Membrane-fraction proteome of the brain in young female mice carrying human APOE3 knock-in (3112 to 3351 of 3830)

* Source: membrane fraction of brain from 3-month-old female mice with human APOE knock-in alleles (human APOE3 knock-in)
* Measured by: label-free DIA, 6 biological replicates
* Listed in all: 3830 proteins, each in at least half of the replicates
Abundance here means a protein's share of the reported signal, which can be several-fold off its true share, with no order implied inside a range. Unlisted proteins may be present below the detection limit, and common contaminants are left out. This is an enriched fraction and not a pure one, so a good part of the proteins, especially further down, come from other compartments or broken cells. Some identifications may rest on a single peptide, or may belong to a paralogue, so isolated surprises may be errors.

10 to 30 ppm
Gene,Protein,Usual location
Abcd2,ATP-binding cassette sub-family D member 2,peroxisome
Abcf3,ATP-binding cassette sub-family F member 3,
Acbd5,Acyl-CoA-binding domain-containing protein 5,peroxisome
Adar,Double-stranded RNA-specific adenosine deaminase,cytoplasm and nucleus
Adgra1,Adhesion G protein-coupled receptor A1,membrane
Adk,Adenosine kinase,nucleus and cytoplasm
Adprh,ADP-ribosylhydrolase ARH1,
Adsl,Adenylosuccinate lyase,
Aida,"Axin interactor, dorsalization-associated protein",
Ak2,"Adenylate kinase 2, mitochondrial",mitochondrion
Als2,Alsin,
Amer2,APC membrane recruitment protein 2,cell membrane
Ankrd17,Ankyrin repeat domain-containing protein 17,cytoplasm and nucleus
Ap3s1,AP-3 complex subunit sigma-1,Golgi and cytoplasmic vesicle membrane
Apba2,Amyloid-beta A4 precursor protein-binding family A member 2,
Aplp2,Amyloid beta precursor like protein 2,cell membrane and nucleus
Apod,Apolipoprotein D,secreted
Arid1a,AT-rich interactive domain-containing protein 1A,nucleus
Asap2,"Arf-GAP with SH3 domain, ANK repeat and PH domain-containing protein 2",cytoplasm and Golgi
Ass1,Argininosuccinate synthase,cytoplasm and cytosol
Atg2b,Autophagy-related protein 2 homolog B,preautophagosomal structure membrane and lipid droplet
Atg3,Ubiquitin-like-conjugating enzyme ATG3,cytoplasm
Atp5if1,"ATPase inhibitor, mitochondrial",mitochondrion
Atxn2,Ataxin-2,cytoplasm
Babam2,BRISC and BRCA1-A complex member 2,cytoplasm and nucleus
Bad,Bcl2-associated agonist of cell death,mitochondrion and cytoplasm
Bag3,BAG family molecular chaperone regulator 3,nucleus and cytoplasm
Bltp3b,Bridge-like lipid transfer protein family member 3B,cytoplasm and cytosol
Bmpr2,Bone morphogenetic protein receptor type-2,cell membrane
Bnip3,BCL2/adenovirus E1B 19 kDa protein-interacting protein 3,mitochondrion
Brk1,Protein BRICK1,cytoplasm and cytoskeleton
Btf3,Transcription factor BTF3,cytoplasm and nucleus
Bud31,Protein BUD31 homolog,nucleus
Cacna1c,Voltage-dependent L-type calcium channel subunit alpha-1C,cell membrane and sarcolemma
Cacnb1,Voltage-dependent L-type calcium channel subunit beta-1,cell membrane and sarcolemma
Cbx5,Chromobox protein homolog 5,nucleus and chromosome
Ccdc6,Coiled-coil domain-containing protein 6,cytoplasm and cytoskeleton
Ccdc93,Coiled-coil domain-containing protein 93,early endosome
Ccm2,Cerebral cavernous malformations protein 2 homolog,cytoplasm
Cdh11,Cadherin-11,cell membrane
Cdk14,Cyclin-dependent kinase 14,cell membrane and cytoplasm
Cep152,Centrosomal protein of 152 kDa,cytoplasm and cytoskeleton
Cetn2,Centrin-2,cytoplasm and cytoskeleton
Cfap36,Cilia- and flagella-associated protein 36,nucleus and cytoplasm
Chd5,Chromodomain-helicase-DNA-binding protein 5,nucleus and chromosome
Chn2,Beta-chimaerin,membrane
Clip1,CAP-Gly domain-containing linker protein 1,cytoplasm and cytoskeleton
Clip3,CAP-Gly domain-containing linker protein 3,cell membrane and cytoplasm
Clns1a,Methylosome subunit pICln,cytoplasm and cytosol
Clptm1l,Lipid scramblase CLPTM1L,endoplasmic reticulum
Col12a1,Collagen alpha-1(XII) chain,secreted and extracellular space
Col6a1,Collagen alpha-1(VI) chain,secreted and extracellular space
Commd3,COMM domain-containing protein 3,cytoplasm and nucleus
Commd5,COMM domain-containing protein 5,nucleus and cytoplasm
Coq7,"NADPH-dependent 3-demethoxyubiquinone 3-hydroxylase, mitochondrial",mitochondrion
Cpne8,Copine-8,
Crtc1,CREB-regulated transcription coactivator 1,cytoplasm and nucleus
Ctsl,Procathepsin L,lysosome and apical cell membrane
Daglb,Diacylglycerol lipase-beta,cell membrane
Dapk3,Death-associated protein kinase 3,nucleus and pml body
Ddrgk1,DDRGK domain-containing protein 1,endoplasmic reticulum
Ddx42,ATP-dependent RNA helicase DDX42,cytoplasm and nucleus
Dnajc3,DnaJ homolog subfamily C member 3,endoplasmic reticulum
Dpp3,Dipeptidyl peptidase 3,cytoplasm and cytosol
Dtd2,D-aminoacyl-tRNA deacylase 2,cytoplasm
Dzank1,Double zinc ribbon and ankyrin repeat-containing protein 1,cytoplasm and cytoskeleton
Edf1,Endothelial differentiation-related factor 1,cytoplasm and nucleus
Eefsec,Selenocysteine-specific elongation factor,cytoplasm and nucleus
Emc10,ER membrane protein complex subunit 10,secreted and endoplasmic reticulum
Entpd3,Ectonucleoside triphosphate diphosphohydrolase 3,cell membrane
Ephb3,Ephrin type-B receptor 3,cell membrane and cell projection
Ephx2,Bifunctional epoxide hydrolase 2,cytoplasm and peroxisome
Extl2,Exostosin-like 2,endoplasmic reticulum
Fam234a,Protein FAM234A,membrane
Fdps,Farnesyl pyrophosphate synthase,cytoplasm
Fkbp15,FK506-binding protein 15,cytoplasm and cell projection
Frmd4a,FERM domain-containing protein 4A,cytoplasm and cytoskeleton
Frs3,Fibroblast growth factor receptor substrate 3,membrane
Gabra6,Gamma-aminobutyric acid receptor subunit alpha-6,postsynaptic cell membrane and cell membrane
Galc,Galactocerebrosidase,lysosome
Gga3,ADP-ribosylation factor-binding protein GGA3,Golgi and endosome membrane
Gid8,Glucose-induced degradation protein 8 homolog,cytoplasm and nucleus
Gltp,Glycolipid transfer protein,cytoplasm
Grik3,"Glutamate receptor ionotropic, kainate 3",cell membrane and postsynaptic cell membrane
Hccs,Holocytochrome c-type synthase,mitochondrion and membrane
Hecw1,E3 ubiquitin-protein ligase HECW1,cytoplasm
Igbp1,Immunoglobulin-binding protein 1,cytoplasm
Ilvbl,2-hydroxyacyl-CoA lyase 2,endoplasmic reticulum
Impact,Protein IMPACT,cytoplasm
Inpp5f,Phosphatidylinositide phosphatase SAC2,membrane and clathrin-coated pit
Itch,E3 ubiquitin-protein ligase Itchy,cell membrane and cytoplasm
Jakmip3,Janus kinase and microtubule-interacting protein 3,Golgi
Jcad,Junctional cadherin 5-associated protein,cell junction and adherens junction
Kcmf1,E3 ubiquitin-protein ligase KCMF1,cytoplasm and late endosome
Kifbp,KIF-binding protein,cytoplasm and cytoskeleton
Kpna4,Importin subunit alpha-3,cytoplasm and nucleus
Lbr,Delta(14)-sterol reductase LBR,nucleus and cytoplasm
Lpar1,Lysophosphatidic acid receptor 1,cell surface and cell membrane
Lrrc9,Leucine-rich repeat-containing protein 9,
Lrrfip1,Leucine-rich repeat flightless-interacting protein 1,nucleus and cytoplasm
Lsm14b,Protein LSM14 homolog B,cytoplasm and cytoplasmic ribonucleoprotein granule
Lsp1,Lymphocyte-specific protein 1,cell membrane
Luc7l2,Putative RNA-binding protein Luc7-like 2,nucleus and nucleoplasm
Ly6h,Lymphocyte antigen 6H,cell membrane
Map2k7,Dual specificity mitogen-activated protein kinase kinase 7,nucleus and cytoplasm
Mapk10,Mitogen-activated protein kinase 10,cytoplasm and membrane
Mcrip1,Mapk-regulated corepressor-interacting protein 1,nucleus and cytoplasm
Mgrn1,E3 ubiquitin-protein ligase MGRN1,early endosome and cytoplasm
Mms19,MMS19 nucleotide excision repair protein homolog,nucleus and cytoplasm
Mon2,Protein MON2 homolog,early endosome membrane
Mpdz,Multiple PDZ domain protein,cell membrane and apical cell membrane
Mrpl14,Large ribosomal subunit protein uL14m,mitochondrion
Mrpl39,Large ribosomal subunit protein mL39,mitochondrion
Mrpl48,Large ribosomal subunit protein mL48,mitochondrion
Mrps14,Small ribosomal subunit protein uS14m,mitochondrion
Mrps30,Large ribosomal subunit protein mL65,mitochondrion
Mrps35,Small ribosomal subunit protein mS35,mitochondrion
Mrps7,Small ribosomal subunit protein uS7m,mitochondrion
Mtap,S-methyl-5'-thioadenosine phosphorylase,cytoplasm and nucleus
Mtif2,"Translation initiation factor IF-2, mitochondrial",mitochondrion
Mtres1,Mitochondrial transcription rescue factor 1,mitochondrion
Nampt,Nicotinamide phosphoribosyltransferase,nucleus and cytoplasm
Nat8l,N-acetylaspartate synthetase,cytoplasm and microsome membrane
Ndufab1,"Acyl carrier protein, mitochondrial",mitochondrion
Nhsl2,NHS-like protein 2,
Nit1,Deaminated glutathione amidase,mitochondrion and cytoplasm
Nol3,Nucleolar protein 3,cytoplasm and mitochondrion
Nsg1,Neuronal vesicle trafficking-associated protein 1,membrane and Golgi
Nudt16l1,Tudor-interacting repair regulator protein,nucleus
Nudt3,Diphosphoinositol polyphosphate phosphohydrolase 1,cytoplasm and nucleus
Nup85,Nuclear pore complex protein Nup85,nucleus and nuclear pore complex
Nyap2,Neuronal tyrosine-phosphorylated phosphoinositide-3-kinase adapter 2,
Ophn1,Oligophrenin-1,postsynapse and presynapse
Otud7b,OTU domain-containing protein 7B,cytoplasm and nucleus
Pag1,Phosphoprotein associated with glycosphingolipid-enriched microdomains 1,cell membrane
Pak3,Serine/threonine-protein kinase PAK 3,cytoplasm
Pals1,Protein PALS1,Golgi and cell membrane
Pam16,Mitochondrial import inner membrane translocase subunit TIM16,mitochondrion
Paqr4,Progestin and adipoQ receptor family member 4,Golgi
Pbdc1,Protein PBDC1,
Pds5a,Sister chromatid cohesion protein PDS5 homolog A,nucleus
Pdzd8,PDZ domain-containing protein 8,endoplasmic reticulum
Penk,Proenkephalin-A,cytoplasmic vesicle and secretory vesicle
Pex5,Peroxisomal targeting signal 1 receptor,cytoplasm and cytosol
Pgbd5,PiggyBac transposable element-derived protein 5,nucleus
Phkb,Phosphorylase b kinase regulatory subunit beta,cell membrane
Pigt,GPI-anchor transamidase component PIGT,endoplasmic reticulum
Pip4k2c,Phosphatidylinositol 5-phosphate 4-kinase type-2 gamma,endoplasmic reticulum and cytoplasm
Plk1,Serine/threonine-protein kinase PLK1,nucleus and chromosome
Plpp6,Polyisoprenoid diphosphate/phosphate phosphohydrolase PLPP6,endoplasmic reticulum and nucleus
Plxnc1,Plexin-C1,membrane
Polr2a,DNA-directed RNA polymerase II subunit RPB1,nucleus and cytoplasm
Pon2,Serum paraoxonase/arylesterase 2,membrane
Ppih,Peptidyl-prolyl cis-trans isomerase H,nucleus and cytoplasm
Ppm1e,Protein phosphatase 1E,nucleus and cytoplasm
Ppp1r13b,Apoptosis-stimulating of p53 protein 1,cytoplasm and nucleus
Ppp2r2c,Serine/threonine-protein phosphatase 2A 55 kDa regulatory subunit B gamma isoform,
Prom1,Prominin-1,apical cell membrane and cell projection
Prpf40a,Pre-mRNA-processing factor 40 homolog A,nucleus
Psme2,Proteasome activator complex subunit 2,
Ptpre,Receptor-type tyrosine-protein phosphatase epsilon,cell membrane and cytoplasm
Ptprj,Receptor-type tyrosine-protein phosphatase eta,cell membrane and cell projection
Purg,Purine-rich element-binding protein gamma,nucleus
Pym1,Partner of Y14 and mago,cytoplasm and nucleus
Q9CPS8,Small membrane A-kinase anchor protein,cell membrane
Q9CYI0,Protein Njmu-R1,
Q9CYS6,Uncharacterized protein C2orf72 homolog,
Rabep1,Rab GTPase-binding effector protein 1,cytoplasm and early endosome
Rbm10,RNA-binding protein 10,nucleus
Rell2,RELT-like protein 2,cell membrane
Reps2,RalBP1-associated Eps domain-containing protein 2,cytoplasm
Rgs9,Regulator of G-protein signaling 9,membrane
Rnmt,mRNA cap guanine-N(7) methyltransferase,nucleus
Rnpep,Aminopeptidase B,secreted
Rprd1b,Regulation of nuclear pre-mRNA domain-containing protein 1B,nucleus
Rps6ka1,Ribosomal protein S6 kinase alpha-1,nucleus and cytoplasm
Rtn4rl2,Reticulon-4 receptor-like 2,cell membrane and membrane raft
Rundc3a,RUN domain-containing protein 3A,
Rusf1,RUS family member 1,membrane
S100a5,Protein S100-A5,
Sart1,U4/U6.U5 tri-snRNP-associated protein 1,nucleus
Scn3a,Sodium channel protein type 3 subunit alpha,cell membrane and basal cell membrane
Serpinb6,Serpin B6,cytoplasm
Sf3a2,Splicing factor 3A subunit 2,nucleus
Sigmar1,Sigma non-opioid intracellular receptor 1,nucleus and cytoplasmic vesicle
Sin3b,Paired amphipathic helix protein Sin3b,nucleus
Sirt3,NAD-dependent protein deacetylase sirtuin-3,mitochondrion and cytoplasm
Slc26a6,Solute carrier family 26 member 6,cell membrane and apical cell membrane
Slc35f1,Solute carrier family 35 member F1,cytoplasmic vesicle and secretory vesicle
Slk,STE20-like serine/threonine-protein kinase,cytoplasm
Sltm,SAFB-like transcription modulator,nucleus
Snf8,Vacuolar-sorting protein SNF8,cytoplasm and endosome membrane
Snrpf,Small nuclear ribonucleoprotein F,cytoplasm and cytosol
Snw1,SNW domain-containing protein 1,nucleus
Snx18,Sorting nexin-18,endomembrane system and endosome membrane
Spag9,C-Jun-amino-terminal kinase-interacting protein 4,cytoplasm and perinuclear region
Spock1,Testican-1,secreted and extracellular space
Srp54,Signal recognition particle subunit SRP54,nucleus and cytoplasm
Srp68,Signal recognition particle subunit SRP68,cytoplasm and nucleus
Srrm1,Serine/arginine repetitive matrix protein 1,nucleus
Sun2,SUN domain-containing protein 2,nucleus and endosome membrane
Suox,"Sulfite oxidase, mitochondrial",mitochondrion
Syt17,Synaptotagmin-17,membrane
Syt6,Synaptotagmin-6,cytoplasmic vesicle and secretory vesicle
Szt2,KICSTOR complex protein SZT2,lysosome and peroxisome
Taco1,Translational activator of cytochrome c oxidase 1,mitochondrion
Tars1,"Threonine--tRNA ligase 1, cytoplasmic",cytoplasm
Tgm2,Protein-glutamine gamma-glutamyltransferase 2,cytoplasm and cytosol
Tiam2,Rho guanine nucleotide exchange factor TIAM2,cytoplasm and cell projection
Timm10,Mitochondrial import inner membrane translocase subunit Tim10,mitochondrion
Timm8a1,Mitochondrial import inner membrane translocase subunit Tim8 A,mitochondrion
Timm9,Mitochondrial import inner membrane translocase subunit Tim9,mitochondrion
Tmsb4x,Thymosin beta-4,cytoplasm and cytoskeleton
Tomm7,Mitochondrial import receptor subunit TOM7 homolog,mitochondrion
Trappc11,Trafficking protein particle complex subunit 11,Golgi
Trappc2l,Trafficking protein particle complex subunit 2-like protein,cytoplasm and perinuclear region
Trip12,E3 ubiquitin-protein ligase TRIP12,nucleus and nucleoplasm
Trpm1,Transient receptor potential cation channel subfamily M member 1,cell membrane and endoplasmic reticulum
Trrap,Transformation/transcription domain-associated protein,nucleus
Tsc1,Hamartin,lysosome and cytoplasm
Tubg1,Tubulin gamma-1 chain,cytoplasm and cytoskeleton
Tubgcp2,Gamma-tubulin complex component 2,cytoplasm and cytoskeleton
U2surp,U2 snRNP-associated SURP motif-containing protein,nucleus
Uba1y,Ubiquitin-like modifier-activating enzyme 1 Y,
Uba5,Ubiquitin-like modifier-activating enzyme 5,cytoplasm and nucleus
Ube2v1,Ubiquitin-conjugating enzyme E2 variant 1,nucleus
Ubxn4,UBX domain-containing protein 4,endoplasmic reticulum and nucleus
Ufl1,E3 UFM1-protein ligase 1,endoplasmic reticulum and cytoplasm
Ufsp2,Ufm1-specific protease 2,endoplasmic reticulum and cytoplasm
Vars2,"Valine--tRNA ligase, mitochondrial",mitochondrion
Vma22,Vacuolar ATPase assembly protein VMA22,endosome and lysosome
Vps33b,Vacuolar protein sorting-associated protein 33B,late endosome membrane and lysosome
Vps35l,VPS35 endosomal protein-sorting factor-like,membrane and endosome
Vti1a,Vesicle transport through interaction with t-SNAREs homolog 1A,Golgi
Wdfy3,WD repeat and FYVE domain-containing protein 3,nucleus and cytoplasm
Wdr44,WD repeat-containing protein 44,cytoplasm and cytosol
Wdr91,WD repeat-containing protein 91,early endosome membrane and late endosome membrane
Wipf2,WAS/WASL-interacting protein family member 2,cytoplasm and cytoskeleton
Xpo5,Exportin-5,nucleus and cytoplasm
Zdhhc17,Palmitoyltransferase ZDHHC17,Golgi and cytoplasmic vesicle membrane